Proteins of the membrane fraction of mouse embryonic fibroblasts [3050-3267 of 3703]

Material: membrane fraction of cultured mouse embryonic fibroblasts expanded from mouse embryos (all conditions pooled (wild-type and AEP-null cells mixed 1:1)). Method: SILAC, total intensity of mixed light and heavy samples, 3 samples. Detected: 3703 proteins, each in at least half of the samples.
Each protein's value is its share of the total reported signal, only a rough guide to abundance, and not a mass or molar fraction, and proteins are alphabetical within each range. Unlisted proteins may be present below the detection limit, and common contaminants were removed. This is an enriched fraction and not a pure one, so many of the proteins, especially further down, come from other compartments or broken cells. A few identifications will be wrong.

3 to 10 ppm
Gene	Description
Aamp	Angio-associated migratory cell protein
Abhd10	Palmitoyl-protein thioesterase ABHD10, mitochondrial
Aco1	Cytoplasmic aconitate hydratase
Adam10	Disintegrin and metalloproteinase domain-containing protein 10
Adam15	Disintegrin and metalloproteinase domain-containing protein 15
Aldh5a1	Succinate-semialdehyde dehydrogenase, mitochondrial
Arf2	ADP-ribosylation factor 2
Arfgap3	ADP-ribosylation factor GTPase-activating protein 3
Arfip2	Arfaptin-2
Arhgap10	Rho GTPase-activating protein 10
Arhgap35	Rho GTPase-activating protein 35
Armcx3	Armadillo repeat-containing X-linked protein 3
Arpp19	cAMP-regulated phosphoprotein 19
Ascc2	Activating signal cointegrator 1 complex subunit 2
Atg5	Autophagy protein 5
Bckdk	Branched-chain alpha-ketoacid dehydrogenase kinase
Bloc1s1	Biogenesis of lysosome-related organelles complex 1 subunit 1
Bysl	Bystin
Cacfd1	Calcium channel flower homolog
Camk1	Calcium/calmodulin-dependent protein kinase type 1
Carhsp1	Calcium-regulated heat stable protein 1
Cbx5	Chromobox protein homolog 5
Ccdc127	Coiled-coil domain-containing protein 127
Ciapin1	Anamorsin
Cmc1	COX assembly mitochondrial protein homolog
Cnih1	Protein cornichon homolog 1
Col4a5	
Commd4	COMM domain-containing protein 4
Crkl	Crk-like protein
Ctdsp1	Carboxy-terminal domain RNA polymerase II polypeptide A small phosphatase 1
Cul7	Cullin-7
Cwc22	Pre-mRNA-splicing factor CWC22 homolog
Dcxr	L-xylulose reductase
Dnajb2	DnaJ homolog subfamily B member 2
Dohh	Deoxyhypusine hydroxylase
Dpagt1	UDP-N-acetylglucosamine--dolichyl-phosphate N-acetylglucosaminephosphotransferase
Dr1	Protein Dr1
Elp3	Elongator complex protein 3
Epha4	Ephrin type-A receptor 4
Ephb4/Ephb1	Ephrin type-B receptor 4
Exosc2	Exosome complex component RRP4
Fam210a	Protein FAM210A
Fam8a1	Family with sequence similarity 8, member A1
Fcsk	L-fucose kinase
Fen1	Flap endonuclease 1
Fgd3	FYVE, RhoGEF and PH domain-containing protein 3
Fmc1	Protein FMC1 homolog
Frmd8	FERM domain-containing protein 8
Fuca1	Tissue alpha-L-fucosidase
Get4	Golgi to ER traffic protein 4 homolog
Ghdc	GH3 domain-containing protein
Gmds	GDP-mannose 4,6 dehydratase
Golm1	Golgi membrane protein 1
Gstz1	Maleylacetoacetate isomerase
Gyg1	Glycogenin-1
Hagh	Hydroxyacylglutathione hydrolase, mitochondrial
Hpcal1	Hippocalcin-like protein 1
Hscb	Iron-sulfur cluster co-chaperone protein HscB
Hsd17b8	(3R)-3-hydroxyacyl-CoA dehydrogenase
Iscu	Iron-sulfur cluster assembly enzyme ISCU
Itm2c	Integral membrane protein 2C
Kdelr2	ER lumen protein-retaining receptor 2
L3hypdh	Trans-L-3-hydroxyproline dehydratase
Lamtor5	Ragulator complex protein LAMTOR5
Lias	Lipoyl synthase, mitochondrial
Lman2l	VIP36-like protein
Lpcat3	Lysophospholipid acyltransferase 5
Lztfl1	Leucine zipper transcription factor-like protein 1
Mapre2	Microtubule-associated protein RP/EB family member 2
Mapre3	Microtubule-associated protein RP/EB family member 3
Mbnl1	Muscleblind-like protein 1
Mccc1	Methylcrotonoyl-CoA carboxylase subunit alpha, mitochondrial
Mdp1	Magnesium-dependent phosphatase 1
Mettl1	tRNA (guanine-N(7)-)-methyltransferase
Mrpl44	Large ribosomal subunit protein mL44
Mrpl52	Large ribosomal subunit protein mL52
Mrps11	Small ribosomal subunit protein uS11m
Mrps18a	Large ribosomal subunit protein mL66
Mrps18c	Small ribosomal subunit protein bS18m
Mtmr6	Phosphatidylinositol-3,5-bisphosphate 3-phosphatase MTMR6
Mttp	Microsomal triglyceride transfer protein large subunit
Mtx2	Metaxin-2
Mylk	Myosin light chain kinase, smooth muscle
Myo18a	Unconventional myosin-XVIIIa
Naa11	N-alpha-acetyltransferase 11
Nampt	Nicotinamide phosphoribosyltransferase
Nectin1	Nectin-1
Nek9	Serine/threonine-protein kinase Nek9
Nudt3	Diphosphoinositol polyphosphate phosphohydrolase 1
Nudt7	Peroxisomal coenzyme A diphosphatase NUDT7
Nup205	Nucleoporin 205
Pafah2	Platelet-activating factor acetylhydrolase 2, cytoplasmic
Paip2	Polyadenylate-binding protein-interacting protein 2
Pfdn6	Prefoldin subunit 6
Pid1	PTB-containing, cubilin and LRP1-interacting protein
Pigt	GPI-anchor transamidase component PIGT
Pip4k2b	Phosphatidylinositol 5-phosphate 4-kinase type-2 beta
Pip4k2c	Phosphatidylinositol 5-phosphate 4-kinase type-2 gamma
Pkd2	Polycystin-2
Plcg1	1-phosphatidylinositol 4,5-bisphosphate phosphodiesterase gamma-1
Plpp3	Phospholipid phosphatase 3
Ppig	Peptidyl-prolyl cis-trans isomerase G
Ppp1r11	E3 ubiquitin-protein ligase PPP1R11
Prps2	Ribose-phosphate pyrophosphokinase 2
Prpsap2	Phosphoribosyl pyrophosphate synthase-associated protein 2
Prxl2c	Peroxiredoxin-like 2C
Ptprz1	Receptor-type tyrosine-protein phosphatase zeta
Pusl1	tRNA pseudouridine synthase-like 1
Qsox2	Sulfhydryl oxidase 2
Rab3d	Ras-related protein Rab-3D
Raly	RNA-binding protein Raly
Sbf1	Myotubularin-related protein 5
Sike1	Suppressor of IKBKE 1
Slc25a17	Peroxisomal membrane protein PMP34
Smc3	Structural maintenance of chromosomes protein 3
Sms	Spermine synthase
Snrpg	Small nuclear ribonucleoprotein G
Sntb2	Beta-2-syntrophin
Sppl2a	Signal peptide peptidase-like 2A
Stmn2	Stathmin-2
Stx17	Syntaxin-17
Timm8a1	Mitochondrial import inner membrane translocase subunit Tim8 A
Tmem167a	Protein kish-A
Tmem181a	Transmembrane protein 181A
Tomm20	Mitochondrial import receptor subunit TOM20 homolog
Trmt6	tRNA (adenine(58)-N(1))-methyltransferase non-catalytic subunit TRM6
Trp53rkb	non-specific serine/threonine protein kinase
Ube2h	Ubiquitin-conjugating enzyme E2 H
Ube2r2	Ubiquitin-conjugating enzyme E2 R2
Ubl7	Ubiquitin-like protein 7
Ubr3	E3 ubiquitin-protein ligase UBR3
Uchl3/Uchl4	Ubiquitin carboxyl-terminal hydrolase isozyme L3
Uqcrh	Cytochrome b-c1 complex subunit 6, mitochondrial
Vps52	Vacuolar protein sorting-associated protein 52 homolog
Wars2	Tryptophan--tRNA ligase, mitochondrial
Ythdf1	YTH domain-containing family protein 1

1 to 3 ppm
Symbol	Protein name
Abhd17b	Alpha/beta hydrolase domain-containing protein 17B
Acap2	Arf-GAP with coiled-coil, ANK repeat and PH domain-containing protein 2
Aldh16a1	Aldehyde dehydrogenase family 16 member A1
Anapc5	Anaphase-promoting complex subunit 5
Bag1	BAG family molecular chaperone regulator 1
Ccdc6	Coiled-coil domain-containing protein 6
Cfap20	Cilia- and flagella-associated protein 20
Cnep1r1	Nuclear envelope phosphatase-regulatory subunit 1
Cnot2	CCR4-NOT transcription complex subunit 2
Commd6	COMM domain-containing protein 6
Crabp2	Cellular retinoic acid-binding protein 2
Ctnnbl1	Beta-catenin-like protein 1
Ctps2	CTP synthase 2
Dcun1d3	DCN1-like protein 3
Dhrsx	Polyprenol dehydrogenase
Dlgap4	Disks large-associated protein 4
Dpy19l1	Protein C-mannosyl-transferase DPY19L1
Fnbp1l	Formin-binding protein 1-like
Frk	Tyrosine-protein kinase FRK
Fxyd5	FXYD domain-containing ion transport regulator 5
Gabarapl2	Gamma-aminobutyric acid receptor-associated protein-like 2
Gclc	Glutamate--cysteine ligase catalytic subunit
Ggh	Gamma-glutamyl hydrolase
Gja1	Gap junction alpha-1 protein
Gltp	Glycolipid transfer protein
Gnpat	Dihydroxyacetone phosphate acyltransferase
Gpr180	Integral membrane protein GPR180
H2az1/H2az2	Histone H2A.Z
Hint3	Adenosine 5'-monophosphoramidase HINT3
Igsf8	Immunoglobulin superfamily member 8
Ipo11	Importin-11
Itga9	Integrin alpha-9
Kdelr1	ER lumen protein-retaining receptor 1
Kdelr3	ER lumen protein-retaining receptor 3
Kidins220	Kinase D-interacting substrate of 220 kDa
Kif1c	Kinesin-like protein KIF1C
Lactb2	Endoribonuclease LACTB2
Lage3	EKC/KEOPS complex subunit Lage3
Lama5	Laminin subunit alpha-5
Lrrc15	Leucine-rich repeat-containing protein 15
Lsg1	Large subunit GTPase 1 homolog
Maged1	Melanoma-associated antigen D1
Manba	Beta-mannosidase
Mettl9	Protein-L-histidine N-pros-methyltransferase
Micos10	MICOS complex subunit Mic10
Mrpl33	Large ribosomal subunit protein bL33m
Msh2	DNA mismatch repair protein Msh2
Mvd	Diphosphomevalonate decarboxylase
Ndufaf3	NADH dehydrogenase [ubiquinone] 1 alpha subcomplex assembly factor 3
Nelfb	Negative elongation factor B
Nqo2	Ribosyldihydronicotinamide dehydrogenase [quinone]
Ppox	Protoporphyrinogen oxidase
Ppp2r5e	Serine/threonine-protein phosphatase 2A 56 kDa regulatory subunit epsilon isoform
Prkab2	5'-AMP-activated protein kinase subunit beta-2
Pus10	tRNA pseudouridine synthase Pus10
Qsox1	Sulfhydryl oxidase 1
Rpa3	Replication protein A 14 kDa subunit
Rps6ka3	Ribosomal protein S6 kinase alpha-3
Rufy1	RUN and FYVE domain-containing protein 1
Scyl3	Protein-associating with the carboxyl-terminal domain of ezrin
Selenoh	Selenoprotein H
Septin5	Septin-5
Sgcd	Delta-sarcoglycan
Sgsh	Heparan N-sulfatase
Slc9a1	Sodium/hydrogen exchanger 1
Slc9a6	Sodium/hydrogen exchanger 6
Smim12	Small integral membrane protein 12
Sorbs3	Vinexin
Srgap2/Srgap1	SLIT-ROBO Rho GTPase-activating protein 2
Srsf9	Serine/arginine-rich splicing factor 9
Tbpl1	TATA box-binding protein-like 1
Timm21	Mitochondrial import inner membrane translocase subunit Tim21
Tmem256	Transmembrane protein 256
Trim32	E3 ubiquitin-protein ligase TRIM32
Trmt1l	tRNA (guanine(27)-N(2))-dimethyltransferase
Trpv2	Transient receptor potential cation channel subfamily V member 2
Ttc9c	Tetratricopeptide repeat protein 9C
Ubl5	Ubiquitin-like protein 5
Uqcc1	Ubiquinol-cytochrome c reductase complex assembly factor 1
Vps16	Vacuolar protein sorting-associated protein 16 homolog
Wbp2	WW domain-binding protein 2
Xrn1	5'-3' exoribonuclease 1